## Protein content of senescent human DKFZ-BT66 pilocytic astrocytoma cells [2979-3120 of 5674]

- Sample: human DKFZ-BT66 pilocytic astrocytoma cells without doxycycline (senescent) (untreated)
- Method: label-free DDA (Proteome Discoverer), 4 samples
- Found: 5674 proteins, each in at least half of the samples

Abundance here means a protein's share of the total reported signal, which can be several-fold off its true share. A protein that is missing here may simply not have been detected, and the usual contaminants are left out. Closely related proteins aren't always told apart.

2979. SF3A2: 17 ppm
2980. SRPK1: 17 ppm
2981. NECAP1: 17 ppm
2982. ADCY6: 17 ppm
2983. YARS2: 17 ppm
2984. ATP5IF1: 17 ppm
2985. NAGLU: 17 ppm
2986. KRT8: 17 ppm
2987. MAN1B1: 17 ppm
2988. HSF1: 17 ppm
2989. LYPLAL1: 17 ppm
2990. DDX20: 17 ppm
2991. SMN1: 17 ppm
2992. NID1: 17 ppm
2993. PRPS1: 17 ppm
2994. PNKP: 17 ppm
2995. MPG: 17 ppm
2996. JAK1: 17 ppm
2997. MRPL17: 17 ppm
2998. ZMYND8: 17 ppm
2999. NCKIPSD: 17 ppm
3000. TBC1D23: 17 ppm
3001. PDLIM3: 17 ppm
3002. ITPRID2: 17 ppm
3003. DNAJB6: 17 ppm
3004. IDE: 17 ppm
3005. RAC2: 17 ppm
3006. DLGAP4: 17 ppm
3007. ZNF574: 17 ppm
3008. KPNA3: 17 ppm
3009. HIGD1A: 17 ppm
3010. PUS7: 17 ppm
3011. EXT2: 17 ppm
3012. RRP15: 17 ppm
3013. HELZ2: 17 ppm
3014. SMARCE1: 17 ppm
3015. SIRPA: 17 ppm
3016. CROT: 17 ppm
3017. GLA: 17 ppm
3018. EPS8L2: 17 ppm
3019. NTMT1: 17 ppm
3020. WASF2: 17 ppm
3021. SARS2: 17 ppm
3022. MPZL1: 17 ppm
3023. RRAGC: 17 ppm
3024. EXOC2: 17 ppm
3025. MRPL28: 17 ppm
3026. BCKDHB: 17 ppm
3027. DHRS4: 17 ppm
3028. ACAD8: 17 ppm
3029. CTTNBP2NL: 17 ppm
3030. SGPP1: 17 ppm
3031. RPP30: 16 ppm
3032. TRIM3: 16 ppm
3033. PACSIN3: 16 ppm
3034. FAM20C: 16 ppm
3035. CLUH: 16 ppm
3036. GPATCH8: 16 ppm
3037. PPOX: 16 ppm
3038. Q1RMK2 (Bos taurus) IGHM protein: 16 ppm
3039. PPIG: 16 ppm
3040. ARHGAP17: 16 ppm
3041. ENPP1: 16 ppm
3042. BCAR1: 16 ppm
3043. DHRS7B: 16 ppm
3044. STEAP2: 16 ppm
3045. ANGPTL2: 16 ppm
3046. KYNU: 16 ppm
3047. ZDHHC5: 16 ppm
3048. AGA: 16 ppm
3049. CRYL1: 16 ppm
3050. STRIP1: 16 ppm
3051. GSTM2: 16 ppm
3052. ARHGEF7: 16 ppm
3053. GTF2A1: 16 ppm
3054. AGPAT5: 16 ppm
3055. FTSJ3: 16 ppm
3056. LGMN: 16 ppm
3057. EML4: 16 ppm
3058. EIF2B2: 16 ppm
3059. PHF2: 16 ppm
3060. TAPBPL: 16 ppm
3061. CST3: 16 ppm
3062. ATPAF2: 16 ppm
3063. TMEM11: 16 ppm
3064. CEBPD: 16 ppm
3065. ACOX3: 16 ppm
3066. SMAP: 16 ppm
3067. WDR3: 16 ppm
3068. ANO6: 16 ppm
3069. EXOG: 16 ppm
3070. WFS1: 16 ppm
3071. PLBD2: 16 ppm
3072. PACSIN2: 16 ppm
3073. BUD31: 16 ppm
3074. PSMF1: 16 ppm
3075. ARL6IP1: 16 ppm
3076. RPAP3: 16 ppm
3077. VAT1L: 16 ppm
3078. NDUFC2: 16 ppm
3079. RSF1: 16 ppm
3080. PARP14: 16 ppm
3081. MZT2B: 16 ppm
3082. AKAP13: 15 ppm
3083. MFAP1: 15 ppm
3084. MRPL46: 15 ppm
3085. TAOK3: 15 ppm
3086. STX5: 15 ppm
3087. MRPS11: 15 ppm
3088. TJP2: 15 ppm
3089. GSTZ1: 15 ppm
3090. CHD1: 15 ppm
3091. KIFBP: 15 ppm
3092. SOAT1: 15 ppm
3093. POLR2C: 15 ppm
3094. FDFT1: 15 ppm
3095. ABHD14B: 15 ppm
3096. ATG3: 15 ppm
3097. CADM1: 15 ppm
3098. ZW10: 15 ppm
3099. BNIP2: 15 ppm
3100. SMAD2: 15 ppm
3101. GCSH: 15 ppm
3102. WDR33: 15 ppm
3103. SAP18: 15 ppm
3104. ARPP19: 15 ppm
3105. AKT1: 15 ppm
3106. STIM1: 15 ppm
3107. PTPRF: 15 ppm
3108. CPS1: 15 ppm
3109. SLMAP: 15 ppm
3110. PLTP: 15 ppm
3111. MRPS5: 15 ppm
3112. FRMD4A: 15 ppm
3113. MTRES1: 15 ppm
3114. COL4A2: 15 ppm
3115. ACTR1B: 15 ppm
3116. ASPM: 15 ppm
3117. NFU1: 15 ppm
3118. SAMD9: 15 ppm
3119. SYAP1: 15 ppm
3120. VCPIP1: 15 ppm